**BIRC5, Baculoviral IAP repeat-containing protein 5 in Homo sapiens**

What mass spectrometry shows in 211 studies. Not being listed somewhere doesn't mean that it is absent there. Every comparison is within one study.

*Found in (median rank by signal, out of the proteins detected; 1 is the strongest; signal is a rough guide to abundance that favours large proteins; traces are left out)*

- glioblastoma stem cells  no. 790 of 2500 (1 study)
- HMC3 cells  no. 1800 of 8100 (2 studies, 1300 to 2300)
- saliva  no. 660 of 1000 (1 study)
- T-ALL cells  no. 1900 of 7500 (1 study)
- 1BR3-hTERT cells  no. 2400 of 7400 (1 study)
- MOLT-4 cells  no. 2200 of 6100 (1 study)
- U2OS cells  no. 2300 of 6200 (4 studies, 1800 to 4200)
- luminal progenitor cells  no. 2500 of 5800 (1 study)
- HSC-6 cells  no. 1900 of 3200 (1 study)
- KM12 cells  no. 2800 of 6700 (1 study)
- CD4+ T cells  no. 3100 of 7700 (2 studies, 2300 to 3900)
- Ramos cells  no. 2400 of 4500 (1 study)
- HL-60 cells  no. 2800 of 5900 (1 study)
- KARPAS-45 cells  no. 2200 of 3400 (1 study)
- OVCAR-8 cells  no. 3000 of 6300 (2 studies, 1900 to 4000)
- HPB-ALL cells  no. 2100 of 3200 (1 study)
- HT-1080 cells  no. 3500 of 8900 (1 study)
- Flp-In 293 cells  no. 3300 of 7700 (1 study)
- BeWo b30 cells  no. 2400 of 4000 (1 study)
- HAP1 cells  no. 3200 of 7100 (7 studies, 2200 to 6100)
- HUVEC-CS cells  no. 3000 of 5900 (1 study)
- OV231 cells  no. 3300 of 7200 (1 study)
- HEK293T cells (Homo sapiens with Severe acute respiratory syndrome coronavirus 2)  no. 2800 of 5200 (1 study)
- HEK293 cells  no. 3300 of 7100 (14 studies, middle half 2800 to 4100)
- stem cell-derived cerebral organoids  no. 2900 of 5600 (1 study)
- MelJuSo cells  no. 3200 of 6700 (1 study)
- K029A cells  no. 3200 of 6300 (1 study)
- iPSC-derived cardiomyocytes  no. 4300 of 11000 (1 study)
- HEK293T cells  no. 3400 of 7000 (16 studies, middle half 2800 to 3900)
- LP-1 cells  no. 3700 of 8100 (1 study)
- embryonic stem cells  no. 3500 of 7200 (3 studies, 2900 to 3800)
- OVCAR-3 cells  no. 3600 of 7300 (1 study)
- cancer cell lines  no. 3500 of 6900 (2 studies, 3400 to 3500)
- MEG-01 cells  no. 3600 of 7400 (1 study)
- Caco-2 cells (Homo sapiens with Severe acute respiratory syndrome coronavirus 2)  no. 3000 of 4900 (1 study)
- MIA PaCa-2 cells  no. 3400 of 6100 (3 studies, 2800 to 4200)
- COR-L24 cells  no. 4000 of 8500 (1 study)
- 293T cells  no. 3800 of 7600 (1 study)
- PANC-1 cells  no. 3900 of 7800 (3 studies, 3500 to 4300)
- MDA-MB-468 cells  no. 3600 of 6700 (3 studies, 3400 to 7500)
- 293T cells (Homo sapiens with Severe acute respiratory syndrome coronavirus 2)  no. 3900 of 7600 (1 study)
- RPMI-8226 cells  no. 3500 of 6200 (2 studies, 3400 to 3700)
- RC-K8 cells  no. 4000 of 7800 (1 study)
- HCT116 cells  no. 4100 of 8100 (8 studies, middle half 3800 to 4300)
- JJN-3 cells  no. 4200 of 8400 (1 study)
- Huh7 cells  no. 4100 of 8200 (5 studies, 4000 to 7100)
- colorectal cancer organoids  no. 3600 of 6200 (1 study)
- NCI-H660 cells  no. 4500 of 9500 (1 study)
- AC16 cells (Homo sapiens with Severe acute respiratory syndrome coronavirus 2)  no. 3100 of 4400 (1 study)
- SEM cells  no. 4200 of 8100 (1 study)
- OCI-Ly1 cells  no. 4100 of 7900 (1 study)
- K562 cells  no. 3900 of 6900 (13 studies, middle half 3500 to 4300)
- MM.1S cells  no. 4100 of 7600 (2 studies, 3900 to 4300)
- embryoid bodies  no. 4000 of 7200 (1 study)
- NALM-6 cells  no. 4300 of 8100 (1 study)
- Huh7 cells (Homo sapiens with Severe acute respiratory syndrome coronavirus 2)  no. 4200 of 7600 (1 study)
- A375 cells  no. 4300 of 8100 (3 studies, 4300 to 4900)
- MDA-MB-231 cells  no. 4000 of 7000 (6 studies, 1300 to 6500)
- PEO1 cells  no. 3800 of 6300 (1 study)
- Jurkat cells  no. 3800 of 6400 (6 studies, 1300 to 5800)
- LM2 cells  no. 4200 of 7400 (1 study)
- BT-20 cells  no. 4500 of 8100 (1 study)
- OPM-2 cells  no. 4500 of 8100 (1 study)
- induced pluripotent stem cells  no. 4400 of 7800 (10 studies, middle half 3800 to 4700)
- MDA-MB-231-LM2 cells  no. 3800 of 5600 (1 study)
- PC-3 cells  no. 4800 of 9000 (1 study)
- cultured breast cell line  no. 4200 of 6900 (1 study)
- SNU-C5 cells  no. 4500 of 8000 (1 study)
- HEK293 Flp-In cells  no. 4700 of 8400 (1 study)
- breast  no. 4000 of 5900 (1 study)
- MEL202 R625G-DEG cells  no. 4600 of 7900 (1 study)
- trophectoderm-like cells  no. 4900 of 8600 (1 study)
- U1 cells (Homo sapiens with Human immunodeficiency virus 1)  no. 4200 of 6400 (1 study)
- SUM159PT cells  no. 4200 of 6400 (1 study)
- SNU-C5 cells (Homo sapiens with Escherichia coli)  no. 5000 of 9100 (1 study)
- U937 cells  no. 4400 of 6800 (2 studies, 4200 to 4600)
- HT-29 cells  no. 4500 of 7100 (2 studies)
- SW480 cells  no. 5000 of 8500 (3 studies, 4900 to 6100)
- HPAC cells  no. 4200 of 6100 (1 study)
- GP2d cells  no. 4400 of 6700 (1 study)
- RKO cells  no. 4500 of 7000 (1 study)
- fibroblasts  no. 4700 of 7600 (1 study)
- BJ-5ta cells  no. 4300 of 6400 (1 study)
- Ewing sarcoma cells  no. 4700 of 7300 (1 study)
- 22Rv1 cells  no. 4700 of 7300 (1 study)
- glioblastoma cells  no. 4600 of 7200 (1 study)
- LNCaP cells  no. 5100 of 8800 (1 study)
- OV81.2 cells  no. 4600 of 7200 (1 study)
- SW1463 cells  no. 5100 of 8600 (1 study)
- NCI-H1568 cells  no. 4700 of 7200 (1 study)
- HaCaT cells  no. 5100 of 8400 (1 study)
- 1321N1 cells  no. 5900 of 11000 (1 study)
- T-REx-293 cells  no. 5400 of 8900 (1 study)
- NCI-H929 cells  no. 5200 of 8500 (1 study)
- D283 Med cells  no. 5600 of 9600 (1 study)
- iPSC-derived macrophages  no. 5400 of 9100 (1 study)
- MCF7 cells  no. 5300 of 8700 (2 studies, 5300 to 5400)
- SH-SY5Y cells  no. 5300 of 8400 (4 studies, 3600 to 6100)
- lymphoma cell lines  no. 5600 of 9100 (1 study)
- BLM cells  no. 5200 of 7700 (1 study)
- SW620 cells  no. 5300 of 7900 (1 study)
- KYSE-270 cells  no. 5800 of 8300 (1 study)
- prostate cancer cells  no. 6600 of 9600 (1 study)
- SK-MEL-28 cells  no. 7300 of 11000 (1 study)

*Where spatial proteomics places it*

- nucleus  U2OS cells, NCI-H1568 cells, NCI-H2009 cells, HEK293 cells
- nucleus, including nucleolus  HCC827 cells, MCF7 cells, U251 cells

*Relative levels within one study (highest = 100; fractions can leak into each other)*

- haematopoietic and lymphoid cancer cell lines 100, esophagus cancer cell lines 67, autonomic ganglia cancer cell lines 62, endometrium cancer cell lines 62, down to pleura cancer cell lines 13
- HCC1954 cells 100, HCC1569 cells 90, BT-549 cells 87, HCC1937 cells 75, down to SK-BR-3 cells 48
- COR-L24 cells 100, SU.86.86 cells 31, KYSE-270 cells 30, TT cells 16
- HEK293T cells 100, Jurkat cells 88, SK-N-AS cells 56, CAL-33 cells 46
- PH5CH hepatocytes 100, HLE cells 86, Hep3B cells 79, Huh7 cells 76, down to HepG2 cells 14
- K562 cells 100, HEK293 cells 29, Jurkat cells 25, GAMG cells 16, down to MCF7 cells 10
- PH5CH cells 100, HLE cells 87, PH5CM-LTb1 cells 85, Hep3B cells 79, down to HepG2 cells 14
- fractions of neural stem cells: nucleus 100, whole 18, cytosol 14

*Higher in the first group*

- gemcitabine (20 nM, 24 h) vs untreated [human A375 melanoma cells]: 2.8x (n=3)
- EBV infection (4 days) vs uninfected [primary B cells isolated from human peripheral blood and cultured]: 8.7x (n=3)
- EBV infection (7 days) vs uninfected [primary B cells isolated from human peripheral blood and cultured]: 7.2x (n=3)
- EBV infection (14 days) vs uninfected [primary B cells isolated from human peripheral blood and cultured]: 6.4x (n=3)
- EBV infection (28 days) vs uninfected [primary B cells isolated from human peripheral blood and cultured]: 5.2x (n=3)
- 5 µM FRB44 vs untreated [patient-derived GNS166 glioma stem cells cultured as adherent neural stem cell cultures]: 2.6x (n=4)
- 5 µM FRB56 vs untreated [patient-derived GNS166 glioma stem cells cultured as adherent neural stem cell cultures]: 2.6x (n=4)
- BRG1 knockout after 8 months vs early time point [human HCT116 colorectal cancer cells]: 1.3x (n=2)
- hypoxia (1% O2, 1 week) vs normoxia (21% O2) [human HEK293 wild-type cells]: 1.6x (n=3)
- chronic heat stress 39 °C for 1 day vs 37 °C, wild type [human HEK293T cells]: 2.6x (n=3)
- chronic heat stress 39 °C for 1 day vs 37 °C, Hsp90α knockout [human HEK293T cells]: 1.9x (n=3)
- MG132 vs DMSO in complete medium [human HEK293T cells]: 1.9x (n=4)
- MLN4924 vs DMSO in complete medium [human HEK293T cells]: 2.1x (n=4)
- MG132 vs DMSO in cysteine-free medium [human HEK293T cells]: 1.9x (n=4)
- MLN4924 vs DMSO in cysteine-free medium [human HEK293T cells]: 1.7x (n=4)
- PNPLA3-I148M vs wild-type PNPLA3 [human Hep3B hepatoma cells with endogenous PNPLA3 (HiBiT-tagged)]: 1.6x (n=8)
- MG132 (from 2 h after infection) vs no MG132, in vaccinia virus infection at 12 h [human HFFF-TERT fibroblasts]: 1.8x (n=3)
- 6 h (S phase) vs 0 h after release from palbociclib arrest [human hTERT-RPE-1 cells synchronised with palbociclib]: 1.9x (n=2)
- 10 h (G2) vs 0 h after release from palbociclib arrest [human hTERT-RPE-1 cells synchronised with palbociclib]: 3.2x (n=2)
- 15 h (M/early G1) vs 0 h after release from palbociclib arrest [human hTERT-RPE-1 cells synchronised with palbociclib]: 5.7x (n=2)
- 8 uM Bortezomib (4 h) vs untreated, proliferative cells [human IMR90 lung fibroblasts]: 1.6x (n=4)
- 8 uM Bortezomib (4 h) vs untreated, senescent cells [human IMR90 lung fibroblasts]: 1.8x (n=4)
- day 14 of neuronal differentiation vs undifferentiated iPSCs [human KOLF2.1J iPSCs differentiated into neurons in culture]: 1.6x (n=5)
- squamous cell carcinoma vs adenocarcinoma [early-stage non-small cell lung cancer tumours]: 1.7x (n=32)
- large cell carcinoma vs adenocarcinoma [early-stage non-small cell lung cancer tumours]: 1.9x (n=22)
- large cell neuroendocrine carcinoma vs adenocarcinoma [early-stage non-small cell lung cancer tumours]: 2.8x (n=10)
- CD44 siRNA knockdown vs control [human MDA-MB-468 breast cancer cells]: 1.4x (n=3)
- talazoparib (50 nM, 48 h) vs DMSO [human MEL202 uveal melanoma cells with SF3B1 R625G mutation]: 1.8x (n=3)
- wheldone (1 µM, 24 h) vs DMSO [human OV231 ovarian cancer cells]: 3x (n=3)
- wheldone (1 µM, 24 h) vs DMSO [human OV81.2 ovarian cancer cells]: 2x (n=3)
- wheldone (1 µM, 24 h) vs DMSO [human OVCAR3 ovarian cancer cells]: 2.1x (n=3)
- 500 nM brequinar (7 days) vs DMSO [human PaTu-8902 pancreatic cancer cells]: 1.7x (n=3)
- 5 uM brequinar (7 days) vs DMSO [human PaTu-8902 pancreatic cancer cells]: 1.8x (n=3)
- JNJ-64619178 plus indisulam (96 h) vs DMSO [human PSN1 pancreatic cancer cells]: 1.9x (n=8)
- temozolomide for 21 days vs untreated [human U251 glioblastoma cells under continuous temozolomide treatment]: 1.5x (n=5)
- H2O2 (60 min) vs untreated [chromatin fraction of human U2OS cells]: 1.5x (n=4)

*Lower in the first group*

- 6 Gy irradiation (48 h) vs untreated, in PBRM1 knockout cells [human 1BR3-hTERT immortalized fibroblasts]: 3.2x (n=2)
- gefitinib (24 h) vs untreated, both with control siRNA [human A431 epidermoid carcinoma cells]: 1.3x (n=3)
- gefitinib (48 h) vs untreated, both with control siRNA [human A431 epidermoid carcinoma cells]: 1.8x (n=3)
- A. baumannii outer membrane vesicles (100 μg/ml, 3 h) vs PBS [human A549 lung epithelial cells]: 1.6x (n=5)
- cortical organoids (IDMA medium) vs undifferentiated iPSCs [10-week cortical organoids differentiated from human induced pluripotent stem cells vs human induced pluripotent stem cells (UCLiOO017-A-1 line)]: quantified only in iPSC (n=3)
- p53 and p62 double knockdown vs control shRNA [cultured human cancer cells carrying mutant p53 R273H]: 1.8x (n=2)
- WEHI-092 (10 µM, 6 h) vs DMSO [human DLD-1 colorectal cancer cells]: 1.7x (n=5)
- WEHI-092 (6 h) vs DMSO [human DLD-1 colorectal adenocarcinoma cells]: 1.7x (n=5)
- embryoid body differentiation vs undifferentiated stem cells [embryoid bodies differentiated from human H9 embryonic stem cells vs human H9 embryonic stem cells]: 1.5x (n=3)
- embryoid body differentiation vs undifferentiated stem cells [embryoid bodies differentiated from human HS980 embryonic stem cells vs human HS980 embryonic stem cells]: 1.5x (n=3)
- gefitinib-resistant HCC827/GR vs parental HCC827 [human HCC827 lung adenocarcinoma cells]: quantified only in HCC827 parental (n=3)
- BI03058451 (1 µM, 24 h) vs DMSO [human HEK293 cells]: 1.7x (n=3)
- cycloheximide (100 µg/ml, 24 h) vs DMSO [human HEK293 cells]: 1.5x (n=3)
- CC-885 (1 µM, 24 h) vs DMSO [human HEK293 cells]: 1.4x (n=3)
- acetaminophen vs DMSO vehicle [human HepG2 hepatoma cells]: 3x (n=3)
- MVA infection with cytosine arabinoside (18 h) vs mock-infected [human HFFF-TERT telomerase-immortalised foreskin fibroblasts]: 1.7x (n=2)
- RSL3 vs vehicle (DMSO) [human HT-1080 fibrosarcoma cells]: 1.7x (n=3)
- PHD2 and GSTP1 double knockout vs control [human HT29 colorectal cancer cells]: 2.5x (n=3)
- serum starvation (0.01% FBS, 1 day) vs complete medium [proliferative early-passage human IMR90 lung fibroblasts]: quantified only in untreated (n=3)
- replicative senescence vs proliferative [human IMR90 lung fibroblasts]: 1.6x (n=4)
- Ngn2-induced neurons (18 days) vs hiPSCs [human hiPSC-derived Ngn2-induced neurons vs human hiPSCs]: 8.3x (n=2)
- day 4 vs day 0 of neuronal differentiation [H9 human embryonic stem cells differentiating into induced neurons by NGN2 induction]: 2.7x (n=2)
- day 6 vs day 0 of neuronal differentiation [H9 human embryonic stem cells differentiating into induced neurons by NGN2 induction]: 2.1x (n=2)
- day 8 vs day 0 of neuronal differentiation [H9 human embryonic stem cells differentiating into induced neurons by NGN2 induction]: 2.4x (n=2)
- day 10 vs day 0 of neuronal differentiation [H9 human embryonic stem cells differentiating into induced neurons by NGN2 induction]: 2.4x (n=2)
- day 12 vs day 0 of neuronal differentiation [H9 human embryonic stem cells differentiating into induced neurons by NGN2 induction]: 2.6x (n=2)
- day 7 of neuronal induction vs undifferentiated iPSCs [human iPSC-derived cells carrying doxycycline-inducible NGN2, cultured feeder-free]: quantified only in iPSC (n=3)
- day 14 of neuronal induction vs undifferentiated iPSCs [human iPSC-derived cells carrying doxycycline-inducible NGN2, cultured feeder-free]: 8.1x (n=3)
- iPSC-derived endothelial cells (day 21) vs undifferentiated iPSCs [human iPSC-derived endothelial cells vs human induced pluripotent stem cells]: quantified only in iPSC (n=3)
- day 17 of differentiation vs day 0 [human induced pluripotent stem cells differentiated into keratinocytes in culture]: 5.2x (n=5)
- day 5 vs day 0 of doxycycline-induced NGN3 differentiation [human NGN3-inducible iPSC-derived neurons (NGN3m line) differentiated in culture]: 2x (n=3)
- day 5 vs day 3 of doxycycline-induced NGN3 differentiation [human NGN3-inducible iPSC-derived neurons (NGN3m line) differentiated in culture]: 2.1x (n=3)
- day 4 of differentiation vs day 0 iPSCs [human Ff-I01 iPSCs differentiated into hepatocyte-like cells in 2D culture]: 3.8x (n=2)
- day 7 of differentiation vs day 0 iPSCs [human Ff-I01 iPSCs differentiated into hepatocyte-like cells in 2D culture]: 2x (n=3)
- day 9 of differentiation vs day 0 iPSCs [human Ff-I01 iPSCs differentiated into hepatocyte-like cells in 2D culture]: 1.8x (n=3)
- day 11 of differentiation vs day 0 iPSCs [human Ff-I01 iPSCs differentiated into hepatocyte-like cells in 2D culture]: 3.3x (n=3); this study has 3 more such comparisons
- pitavastatin (24 h) vs DMSO, in LacZ-expressing cells [chronically BRAF-inhibitor adapted human K029A melanoma cells]: 1.3x (n=3)
- differentiation day 1 (24 h) vs proliferating myoblasts (day -1) [immortalized human KM155C25 skeletal muscle satellite cells]: 2.7x (n=3)
- differentiation day 2 (48 h) vs proliferating myoblasts (day -1) [immortalized human KM155C25 skeletal muscle satellite cells]: 5.4x (n=3)
- differentiation day 3 (72 h) vs proliferating myoblasts (day -1) [immortalized human KM155C25 skeletal muscle satellite cells]: 5.5x (n=3)
- differentiation day 4 (96 h) vs proliferating myoblasts (day -1) [immortalized human KM155C25 skeletal muscle satellite cells]: 5.9x (n=3)
- compound T (48 h) vs DMSO [human LNCaP cells]: 4x (n=3)
- day 15 of differentiation vs day 0, wild type [human LUHMES cells differentiated towards neurons in culture]: quantified only in WT day 0 (n=3)
- TGF-β1 (10 days) vs untreated [human MCF10A cells]: 1.4x (n=2)
- palbociclib (7 days) vs DMSO, in serum-containing medium [human MDA-MB-231 breast cancer cells]: 3.6x (n=2)
- palbociclib (7 days) vs DMSO, serum-free medium for the last 24 h [human MDA-MB-231 breast cancer cells]: 3.5x (n=3)
- wild-type FLI1 overexpression vs empty vector [human MEG-01 megakaryoblastic cells]: 1.6x (n=4)
- palbociclib (24 h) vs DMSO [human MM.1S multiple myeloma cells]: 2x (n=2)
- YKL-06-102 (24 h) vs DMSO [human MM.1S multiple myeloma cells]: 1.7x (n=2)
- 100 nM crenolanib vs DMSO control [extracellular vesicles secreted by human MOLM-14 acute myeloid leukemia cells]: 2.7x (n=3)
- 10 nM crenolanib plus 50 nM HPI-1 vs DMSO control [extracellular vesicles secreted by human MOLM-14 acute myeloid leukemia cells]: 1.8x (n=3)
- IFN-γ (48 h) vs no IFN-γ, both with negative control siRNA [human NCI-H1944 lung adenocarcinoma cells]: 1.3x (n=3)
- IFN-γ (24 h) vs no IFN-γ, both with PTP4A1 siRNA [human NCI-H1944 lung adenocarcinoma cells]: 1.7x (n=3)
- IFN-γ (48 h) vs no IFN-γ, both with PTP4A1 siRNA [human NCI-H1944 lung adenocarcinoma cells]: 2.1x (n=3)
- compound T (48 h) vs DMSO [human NCI-H660 cells]: 1.6x (n=3)
- DOT1L inhibitor plus EZH2 inhibitor vs DMSO [human OCI-Ly18 diffuse large B cell lymphoma cells]: 1.5x (n=4)
- doxycycline-induced CDS2 knockout vs DMSO vehicle [human OMM2.5 uveal melanoma cells expressing Cas9 with a doxycycline-inducible CDS2 sgRNA]: 2.6x (n=3)
- MEK inhibitor (72 h) vs DMSO [human high-grade serous ovarian cancer cells]: quantified only in DMSO (n=3)
- RMC-7977 (24 h) vs DMSO [human PANC-1 pancreatic cancer cells]: 1.8x (n=3)
- RMC-7977 (168 h) vs DMSO [human PANC-1 pancreatic cancer cells]: 2.4x (n=3)
- sotorasib (3 days) vs DMSO [human pancreatic ductal adenocarcinoma cells]: 2.1x (n=3)
- day 59 duct-like organoids vs day 13 pancreatic progenitors [pancreatic cells differentiated in vitro from human embryonic stem cell line HUES8]: 2.6x (n=3)
- compound T (48 h) vs DMSO [human PC3 cells]: quantified only in PC3 DMSO (n=3)
- ZNF217 knockout vs wild type [human RC-K8 lymphoma cell clones]: 1.8x (n=4)
- day 3 vs day 0 of neuronal induction, 2D culture [human ReNcell neural stem cells differentiated into neurons]: 22x (n=2)
- day 8 vs day 0 of neuronal induction, 2D culture [human ReNcell neural stem cells differentiated into neurons]: 8.5x (n=2)
- day 18 vs day 0 of neuronal induction, 2D culture [human ReNcell neural stem cells differentiated into neurons]: 5.4x (n=2)
- day 3 vs day 0 of neuronal induction, 3D culture [human ReNcell neural stem cells differentiated into neurons]: 2.3x (n=2); this study has 2 more such comparisons
- differentiated vs undifferentiated, wild type [human SH-SY5Y neuroblastoma cells]: 1.8x (n=3)
- retinoic acid then retinoic acid plus TPA in 10% FBS for 6 days vs undifferentiated [human SH-SY5Y neuroblastoma cells]: 2.4x (n=3)
- retinoic acid then retinoic acid plus TPA in 3% FBS for 6 days vs undifferentiated [human SH-SY5Y neuroblastoma cells]: 2.3x (n=3)
- differentiation for 10 days vs undifferentiated, wild type [human SH-SY5Y neuroblastoma cells]: quantified only in WT undifferentiated (n=3)
- 10-fold excess cysteine vs complete medium (24 h) [human SKBR3 cells]: 2x (n=3)
- hypoxia vs normoxia, both at pH 7.4 [human SW1222 colorectal cancer cells]: 2.8x (n=3)
- acidic pH 6.4 vs pH 7.4, both in hypoxia [human SW1222 colorectal cancer cells]: 2.5x (n=3)
- SW620 vs SW480 cells [human SW620 colorectal adenocarcinoma cells vs human SW480 colorectal adenocarcinoma cells]: 1.4x (n=3)
- 2% DMSO vs N2B27 medium without DMSO [human naive pluripotent stem cells differentiated in 2D culture toward trophectoderm]: 2x
- temozolomide for 6 days vs untreated [human U251 glioblastoma cells under continuous temozolomide treatment]: 6.9x (n=5)
- temozolomide for 10 days vs untreated [human U251 glioblastoma cells under continuous temozolomide treatment]: 3.2x (n=5)
- 100 mM ethanol for 48 h vs untreated [human VL-17A cells (HepG2 derivative overexpressing alcohol dehydrogenase and CYP2E1)]: 3x (n=5)
- etoposide-resistant WERI-ETOR vs parental WERI-RB1 [human WERI-RB1 retinoblastoma cells]: 2.3x (n=5)

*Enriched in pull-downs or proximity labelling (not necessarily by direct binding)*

- StcE E447D pull-down vs unenriched lysate [StcE E447D mucin pull-downs from human Capan-2 pancreatic cancer cell lysate vs human Capan-2 pancreatic cancer cell lysate]: 23x (n=3)

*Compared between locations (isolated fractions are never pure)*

- cancer-associated fibroblasts vs cancer cell lines [Homo sapiens]: 4.9x lower (n=3)
- nuclear fraction vs cytoplasmic fraction [Homo sapiens HEK293F cells]: quantified only in nucleus input (n=4)
- HepG2 cells vs PH5CH hepatocytes [Homo sapiens]: 7.3x lower (n=3)
- 100,000 g pellet vs 10,000 g pellet [extracellular vesicles from conditioned medium of human Jurkat cells]: 2.9x lower (n=3)
- nucleus vs whole cell input [human neural stem cells]: 5.3x higher (n=4)
- nucleus vs cytosol [human neural stem cells]: 7.3x higher (n=4)

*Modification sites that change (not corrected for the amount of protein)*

- K129 acetylation (O15392): HDAC3 knockout with catalytically inactive HDAC3 vs wild type [human HAP1 cells]: 1.8x higher (n=3)
- K78 acetylation (O15392): HDAC3 knockout with catalytically inactive HDAC3 vs wild type [human HAP1 cells]: 1.6x higher (n=3)
- S82 phosphorylation (O15392): additional 10% serum (10 min) vs untreated [human SU-DHL-4 cells]: 8.1x lower (n=4)